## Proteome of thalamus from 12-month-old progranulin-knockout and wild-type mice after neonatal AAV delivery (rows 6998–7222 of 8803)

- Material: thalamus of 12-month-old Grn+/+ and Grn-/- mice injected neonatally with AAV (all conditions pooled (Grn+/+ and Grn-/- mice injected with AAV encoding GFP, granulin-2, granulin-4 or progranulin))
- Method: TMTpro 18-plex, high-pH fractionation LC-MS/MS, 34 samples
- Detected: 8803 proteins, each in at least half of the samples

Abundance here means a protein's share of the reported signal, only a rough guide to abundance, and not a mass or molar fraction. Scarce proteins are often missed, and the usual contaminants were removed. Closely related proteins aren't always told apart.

| gene | name | abundance (ppm) | detected in |
| --- | --- | --- | --- |
| Lrrc75a | Leucine-rich repeat-containing protein 75A | 6.4 | 34/34 |
| Gga2 | ADP-ribosylation factor-binding protein GGA2 | 6.4 | 34/34 |
| Ambp | Protein AMBP | 6.4 | 34/34 |
| Zcchc8 | Zinc finger CCHC domain-containing protein 8 | 6.3 | 34/34 |
| Rit1 | GTP-binding protein Rit1 | 6.3 | 34/34 |
| Pus1 | PseudoU_synth_1 domain-containing protein | 6.3 | 34/34 |
| Gpatch11 | G patch domain-containing protein 11 | 6.3 | 34/34 |
| Pdlim7 | PDZ and LIM domain protein 7 | 6.3 | 34/34 |
| Dpyd | Dihydropyrimidine dehydrogenase [NADP(+)] | 6.3 | 34/34 |
| Plekha4 | Pleckstrin homology domain-containing family A member 4 | 6.3 | 34/34 |
| Arl5c | ADP-ribosylation factor-like protein 5C | 6.3 | 34/34 |
| Cers4 | Ceramide synthase 4 | 6.3 | 34/34 |
| Nfyc | Nfyc protein | 6.3 | 34/34 |
| Srcap | Snf2-related CREBBP activator protein | 6.3 | 34/34 |
| Gorab | RAB6-interacting golgin | 6.3 | 34/34 |
| Dmac2 | Distal membrane-arm assembly complex protein 2 | 6.3 | 34/34 |
| Gatad2a | Transcriptional repressor p66 alpha | 6.3 | 34/34 |
| Adra1b | Adrenergic receptor, alpha 1b | 6.3 | 34/34 |
| Adcy7 | Adenylate cyclase | 6.3 | 34/34 |
| Ret | Proto-oncogene tyrosine-protein kinase receptor Ret | 6.3 | 34/34 |
| Cbln2 | Cerebellin-2 | 6.3 | 34/34 |
| Q8C5K5 | Uncharacterized protein CXorf38 homolog | 6.3 | 34/34 |
| Cct6b | T-complex protein 1 subunit zeta-2 | 6.3 | 34/34 |
| Bnip2 | BCL2/adenovirus E1B 19 kDa protein-interacting protein 2 | 6.2 | 34/34 |
| Wdsub1 | WD repeat, SAM and U-box domain-containing protein 1 | 6.2 | 34/34 |
| Gabpa | GA-binding protein alpha chain | 6.2 | 34/34 |
| Zdhhc14 | Palmitoyltransferase ZDHHC14 | 6.2 | 34/34 |
| Xkr6 | XK-related protein 6 | 6.2 | 34/34 |
| Pdgfrb | Platelet-derived growth factor receptor beta | 6.2 | 34/34 |
| Rab3d | Ras-related protein Rab-3D | 6.2 | 34/34 |
| Syndig1 | Synapse differentiation-inducing gene protein 1 | 6.2 | 34/34 |
| Bfar | Bifunctional apoptosis regulator | 6.2 | 34/34 |
| Slc35f6 | Solute carrier family 35 member F6 | 6.2 | 34/34 |
| Adamts4 | Peptidase M12B domain-containing protein | 6.2 | 34/34 |
| Tmem132c | Transmembrane protein 132C | 6.2 | 34/34 |
| Dcp2 | Nudix hydrolase domain-containing protein | 6.2 | 34/34 |
| Cep290 | Centrosomal protein of 290 kDa | 6.2 | 34/34 |
| A930017M01Rik | Protein SMG5 | 6.2 | 34/34 |
| Aph1a | Gamma-secretase subunit APH-1A | 6.2 | 34/34 |
| Mlip | Muscular LMNA-interacting protein | 6.2 | 34/34 |
| Afg3l1 | Mitochondrial inner membrane m-AAA protease component AFG3L1 | 6.2 | 34/34 |
| Antxr1 | Anthrax toxin receptor 1 | 6.2 | 34/34 |
| Rbks | Ribokinase | 6.2 | 34/34 |
| Fnip1 | Folliculin-interacting protein 1 | 6.1 | 34/34 |
| Skp1 | S-phase kinase-associated protein 1 | 6.1 | 34/34 |
| Rab36 | Ras-related protein Rab-36 | 6.1 | 34/34 |
| Rrp9 | U3 small nucleolar RNA-interacting protein 2 | 6.1 | 34/34 |
| Mad2l1 | Mitotic spindle assembly checkpoint protein MAD2A | 6.1 | 34/34 |
| Snx24 | Sorting nexin-24 | 6.1 | 34/34 |
| Sdc2 | Syndecan | 6.1 | 34/34 |
| Ccser2 | Serine-rich coiled-coil domain-containing protein 2 | 6.1 | 34/34 |
| Nectin2 | Uncharacterized protein | 6.1 | 34/34 |
| Ap5m1 | AP-5 complex subunit mu-1 | 6.1 | 34/34 |
| Rhoc | Rho-related GTP-binding protein RhoC | 6.1 | 34/34 |
| Hgsnat | Heparan-alpha-glucosaminide N-acetyltransferase | 6.1 | 34/34 |
| Fem1b | Protein fem-1 homolog B | 6.1 | 34/34 |
| Cabp1 | Calcium-binding protein 1 | 6.1 | 34/34 |
| Hk3 | Uncharacterized protein | 6.1 | 34/34 |
| Ccnh | Cyclin-H | 6.1 | 34/34 |
| Ercc1 | DNA excision repair protein ERCC-1 | 6.1 | 34/34 |
| Gm11214 | Predicted gene 11214 | 6.1 | 34/34 |
| Bloc1s3 | Biogenesis of lysosome-related organelles complex 1 subunit 3 | 6.1 | 34/34 |
| Leo1 | RNA polymerase-associated protein LEO1 | 6.1 | 34/34 |
| Tbc1d12 | TBC1 domain family member 12 | 6.1 | 34/34 |
| Ptpn13 | Tyrosine-protein phosphatase non-receptor type 13 | 6.1 | 34/34 |
| Gps2 | G protein pathway suppressor 2 | 6.1 | 34/34 |
| Yipf4 | Protein YIPF4 | 6.1 | 34/34 |
| Scaf1 | Splicing factor, arginine/serine-rich 19 | 6.1 | 34/34 |
| Wdr36 | WD repeat domain 36 | 6.1 | 34/34 |
| Tefm | Transcription elongation factor, mitochondrial | 6.1 | 34/34 |
| Thada | tRNA (32-2'-O)-methyltransferase regulator THADA | 6.1 | 34/34 |
| Epm2a | Laforin | 6.1 | 34/34 |
| Asb6 | Ankyrin repeat and SOCS box-containing protein 6 | 6.1 | 34/34 |
| Gmeb2 | Glucocorticoid modulatory element-binding protein 2 | 6 | 34/34 |
| Terf2 | Telomeric repeat-binding factor | 6 | 34/34 |
| Mcmbp | Mini-chromosome maintenance complex-binding protein | 6 | 34/34 |
| Atp6v1b1 | V-type proton ATPase subunit B, kidney isoform | 6 | 34/34 |
| Ctdspl | CTD small phosphatase-like protein | 6 | 34/34 |
| Tmbim1 | Uncharacterized protein | 6 | 34/34 |
| Phip | PH-interacting protein | 6 | 34/34 |
| Wdfy2 | WD repeat and FYVE domain-containing protein 2 | 6 | 34/34 |
| Serpinf1 | Pigment epithelium-derived factor | 6 | 34/34 |
| Asic2 | Acid-sensing ion channel 2 | 6 | 34/34 |
| Arfrp1 | ADP-ribosylation factor-related protein 1 | 6 | 34/34 |
| Ugdh | UDP-glucose 6-dehydrogenase | 6 | 34/34 |
| Suco | SUN domain-containing ossification factor | 6 | 34/34 |
| Myof | Myoferlin | 6 | 34/34 |
| Tm7sf2 | Delta(14)-sterol reductase TM7SF2 | 6 | 34/34 |
| Pkib | cAMP-dependent protein kinase inhibitor | 6 | 34/34 |
| Moap1 | Modulator of apoptosis 1 | 6 | 34/34 |
| Gpr153 | Probable G-protein coupled receptor 153 | 6 | 34/34 |
| H3c2 | Histone H3.2 | 5.9 | 34/34 |
| Tuba3a | Tubulin alpha-3 chain | 5.9 | 34/34 |
| Sumf2 | Inactive C-alpha-formylglycine-generating enzyme 2 | 5.9 | 34/34 |
| Cdk7 | Cyclin-dependent kinase 7 | 5.9 | 34/34 |
| Slc5a6 | Sodium-dependent multivitamin transporter | 5.9 | 34/34 |
| Tulp4 | Tubby-related protein 4 | 5.9 | 34/34 |
| Gtpbp8 | GTP-binding protein 8 | 5.9 | 34/34 |
| Tmem121b | Transmembrane protein 121B | 5.9 | 34/34 |
| Rora | Nuclear receptor ROR-alpha | 5.9 | 34/34 |
| Gabpb1 | ANK_REP_REGION domain-containing protein | 5.9 | 34/34 |
| Gpalpp1 | GPALPP motifs-containing protein 1 | 5.9 | 34/34 |
| Ca5b | Carbonic anhydrase 5B, mitochondrial | 5.9 | 34/34 |
| Kptn | KICSTOR complex protein kaptin | 5.9 | 34/34 |
| Utp20 | Small subunit processome component 20 homolog | 5.9 | 34/34 |
| Zfp219 | Zfp219 protein | 5.9 | 34/34 |
| Vstm2l | V-set and transmembrane domain-containing protein 2-like protein | 5.9 | 34/34 |
| Sec14l1 | SEC14-like protein 1 | 5.9 | 34/34 |
| Fbxw17 | F-box and WD-40 domain protein 17 | 5.9 | 34/34 |
| Slc35a2 | UDP-galactose translocator | 5.9 | 34/34 |
| Hrh1 | Histamine H1 receptor | 5.9 | 34/34 |
| Adipor2 | Adiponectin receptor protein 2 | 5.9 | 34/34 |
| Shb | SH2 domain-containing adapter protein B | 5.9 | 34/34 |
| Toe1 | Target of EGR1 protein 1 | 5.9 | 34/34 |
| Dhx16 | DEAH (Asp-Glu-Ala-His) box polypeptide 16 | 5.9 | 34/34 |
| Irf2bp2 | Interferon regulatory factor 2-binding protein 2 | 5.8 | 34/34 |
| Umad1 | UMAP1-MVP12-associated (UMA) domain-containing 1 | 5.8 | 34/34 |
| Lgals9 | Galectin-9 | 5.8 | 34/34 |
| Lhfpl4 | LHFPL tetraspan subfamily member 4 protein | 5.8 | 34/34 |
| Rusc2 | Rusc2 protein | 5.8 | 34/34 |
| Spata5 | ATPase family protein 2 homolog | 5.8 | 34/34 |
| Snn | Stannin | 5.8 | 34/34 |
| Nadk | NAD kinase | 5.8 | 34/34 |
| Med25 | Mediator of RNA polymerase II transcription subunit 25 | 5.8 | 34/34 |
| Ctdnep1 | CTD nuclear envelope phosphatase 1 | 5.8 | 34/34 |
| Ppfibp1 | Liprin-beta-1 | 5.8 | 34/34 |
| Epb42 | TGc domain-containing protein | 5.8 | 34/34 |
| Pank1 | Pantothenate kinase 1 | 5.8 | 34/34 |
| Sowahb | Ankyrin repeat domain-containing protein SOWAHB | 5.8 | 34/34 |
| Klhl26 | Kelch-like protein 26 | 5.8 | 34/34 |
| Gtf2h1 | General transcription factor IIH subunit 1 | 5.8 | 34/34 |
| Fgd1 | FYVE, RhoGEF and PH domain-containing protein 1 | 5.8 | 34/34 |
| Telo2 | Telomere length regulation protein TEL2 homolog | 5.8 | 34/34 |
| Jph4 | MKIAA1831 protein | 5.8 | 34/34 |
| Epha6 | Ephrin type-A receptor 6 | 5.8 | 34/34 |
| L3hypdh | Trans-L-3-hydroxyproline dehydratase | 5.8 | 34/34 |
| Znf22 | Zinc finger protein 22 | 5.7 | 34/34 |
| Pus7 | Pseudouridylate synthase 7 homolog | 5.7 | 34/34 |
| Accs | 1-aminocyclopropane-1-carboxylate synthase-like protein 1 | 5.7 | 34/34 |
| Tubg2 | Tubulin gamma-2 chain | 5.7 | 34/34 |
| Cstpp1 | Centriolar satellite-associated tubulin polyglutamylase complex regulator 1 | 5.7 | 34/34 |
| Vwa5b2 | von Willebrand factor A domain-containing protein 5B2 | 5.7 | 34/34 |
| Pdcd2 | Programmed cell death protein 2 | 5.7 | 34/34 |
| Meaf6 | Chromatin modification-related protein MEAF6 | 5.7 | 34/34 |
| Prelp | Prolargin | 5.7 | 34/34 |
| Fbln5 | Fibulin-5 | 5.7 | 34/34 |
| Alg10b | Dol-P-Glc:Glc(2)Man(9)GlcNAc(2)-PP-Dol alpha-1,2-glucosyltransferase | 5.6 | 34/34 |
| Esrra | Steroid hormone receptor ERR1 | 5.6 | 34/34 |
| Tomm7 | Mitochondrial import receptor subunit TOM7 homolog | 5.6 | 34/34 |
| Igdcc4 | Immunoglobulin superfamily DCC subclass member 4 | 5.6 | 34/34 |
| Usp53 | Ubiquitin carboxyl-terminal hydrolase 53 | 5.6 | 34/34 |
| Slc2a5 | Solute carrier family 2, facilitated glucose transporter member 5 | 5.6 | 34/34 |
| Srebf2 | Sterol regulatory element-binding protein 2 | 5.6 | 34/34 |
| Mlf1 | Myeloid leukemia factor 1 | 5.6 | 34/34 |
| Ralgapa2 | Ral GTPase-activating protein subunit alpha-2 | 5.6 | 34/34 |
| Phykpl | 5-phosphohydroxy-L-lysine phospho-lyase | 5.6 | 34/34 |
| Zscan18 | Zinc finger and SCAN domain-containing 18 | 5.6 | 34/34 |
| Cmtm6 | CKLF-like MARVEL transmembrane domain-containing protein 6 | 5.6 | 34/34 |
| Aarsd1 | Alanyl-tRNA editing protein Aarsd1 | 5.6 | 34/34 |
| Tsen34 | tRNA-splicing endonuclease subunit Sen34 | 5.6 | 34/34 |
| Yeats4 | YEATS domain-containing protein 4 | 5.6 | 34/34 |
| Cox11 | Cytochrome c oxidase assembly protein COX11, mitochondrial | 5.6 | 34/34 |
| Tesk1 | Dual specificity testis-specific protein kinase 1 | 5.6 | 34/34 |
| Ints11 | Integrator complex subunit 11 | 5.6 | 34/34 |
| H2ac21 | Histone H2A type 2-B | 5.6 | 34/34 |
| Slc9a2 | Sodium/hydrogen exchanger 2 | 5.6 | 34/34 |
| Sil1 | Nucleotide exchange factor SIL1 | 5.6 | 34/34 |
| Prkd1 | Serine/threonine-protein kinase D1 | 5.6 | 34/34 |
| Fcrls | Fc receptor-like S, scavenger receptor | 5.5 | 34/34 |
| Dnase2a | Deoxyribonuclease II alpha | 5.5 | 34/34 |
| Parm1 | Prostate androgen-regulated mucin-like protein 1 homolog | 5.5 | 34/34 |
| Traf3ip1 | TRAF3-interacting protein 1 | 5.5 | 34/34 |
| Sik2 | Serine/threonine-protein kinase SIK2 | 5.5 | 34/34 |
| Btaf1 | TBP-associated factor 170 | 5.5 | 34/34 |
| Asb3 | Ankyrin repeat and SOCS box protein 3 | 5.5 | 34/34 |
| Ccdc184 | Coiled-coil domain-containing protein 184 | 5.5 | 34/34 |
| Cox18 | Cytochrome c oxidase assembly protein COX18, mitochondrial | 5.5 | 34/34 |
| Tor2a | Prosalusin | 5.5 | 34/34 |
| Kcnk1 | Potassium channel subfamily K member 1 | 5.5 | 34/34 |
| Parp4 | Protein mono-ADP-ribosyltransferase PARP4 | 5.5 | 34/34 |
| Trim66 | Tripartite motif-containing protein 66 | 5.5 | 34/34 |
| Ulk2 | Serine/threonine-protein kinase ULK2 | 5.5 | 34/34 |
| Flrt3 | Leucine-rich repeat transmembrane protein FLRT3 | 5.5 | 34/34 |
| Ttc9c | Tetratricopeptide repeat protein 9C | 5.5 | 17/34 |
| Fam207a | Protein FAM207A | 5.5 | 34/34 |
| Syt4 | Synaptotagmin-4 | 5.5 | 34/34 |
| Mthfr | Methylenetetrahydrofolate reductase | 5.5 | 34/34 |
| Senp3 | Sentrin-specific protease 3 | 5.5 | 34/34 |
| Cluap1 | Clusterin-associated protein 1 | 5.5 | 34/34 |
| Foxj3 | Forkhead box protein J3 | 5.5 | 34/34 |
| Efnb1 | Ephrin-B1 | 5.5 | 34/34 |
| Crtc2 | CREB-regulated transcription coactivator 2 | 5.5 | 34/34 |
| Mrps12 | Small ribosomal subunit protein uS12m | 5.5 | 34/34 |
| Taf12 | Transcription initiation factor TFIID subunit 12 | 5.4 | 34/34 |
| Gpam | Glycerol-3-phosphate acyltransferase 1, mitochondrial | 5.4 | 34/34 |
| Plxnd1 | Plexin-D1 | 5.4 | 34/34 |
| Rnf113a2 | Ring finger protein 113A2 | 5.4 | 34/34 |
| Rtn4rl1 | Reticulon-4 receptor-like 1 | 5.4 | 34/34 |
| Cldn5 | Claudin-5 | 5.4 | 34/34 |
| Bmp2k | BMP-2-inducible protein kinase | 5.4 | 34/34 |
| Chchd7 | Coiled-coil-helix-coiled-coil-helix domain-containing protein 7 | 5.4 | 34/34 |
| Dusp14 | Dusp14 protein | 5.4 | 34/34 |
| Crabp1 | Cellular retinoic acid-binding protein 1 | 5.4 | 34/34 |
| Entrep2 | Protein ENTREP2 | 5.4 | 34/34 |
| Uri1 | Unconventional prefoldin RPB5 interactor | 5.4 | 34/34 |
| Cetn3 | Uncharacterized protein | 5.4 | 34/34 |
| Ptprr | Protein-tyrosine-phosphatase-SL | 5.4 | 34/34 |
| Mfap3l | Microfibrillar-associated protein 3-like | 5.4 | 34/34 |
| Fgfr2 | Fibroblast growth factor receptor | 5.4 | 34/34 |
| Fmc1 | Protein FMC1 homolog | 5.4 | 34/34 |
| Shmt1 | Serine hydroxymethyltransferase | 5.4 | 34/34 |
| Sap30l | Histone deacetylase complex subunit SAP30L | 5.4 | 34/34 |
| Slc6a3 | Transporter | 5.4 | 34/34 |
| Fez2 | Fasciculation and elongation protein zeta-2 | 5.4 | 34/34 |
| Tarbp2 | RISC-loading complex subunit TARBP2 | 5.4 | 34/34 |
| Riox2 | Ribosomal oxygenase 2 | 5.4 | 34/34 |
| Ube2a | Ubiquitin-conjugating enzyme E2 A | 5.4 | 34/34 |
| D130043K22Rik | KIAA0319 | 5.4 | 34/34 |
| Exosc1 | Exosome complex component CSL4 | 5.4 | 34/34 |
| Ctnnal1 | Alpha-catulin | 5.4 | 17/34 |
| Ankrd34c | Ankyrin repeat domain-containing protein 34C | 5.3 | 34/34 |
| Dnaaf5 | Dynein axonemal assembly factor 5 | 5.3 | 34/34 |
| Myt1l | Myt1l protein | 5.3 | 34/34 |
| Yipf3 | Protein YIPF3 | 5.3 | 34/34 |
| Prr12 | Proline-rich protein 12 | 5.3 | 34/34 |